Macaca mulatta A0A5F8A2S3 (Uncharacterized protein)

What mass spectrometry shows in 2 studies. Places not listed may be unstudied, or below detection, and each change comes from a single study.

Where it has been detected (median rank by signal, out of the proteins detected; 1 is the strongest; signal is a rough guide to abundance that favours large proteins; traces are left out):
seminal plasma [#320 of 1600 (1 study)]

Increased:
gestation day 110 vs day 85 [albumin-depleted amniotic fluid from pregnant rhesus macaques]: 1.7x (n=7)
gestation day 135 vs day 85 [albumin-depleted amniotic fluid from pregnant rhesus macaques]: 1.5x (n=7)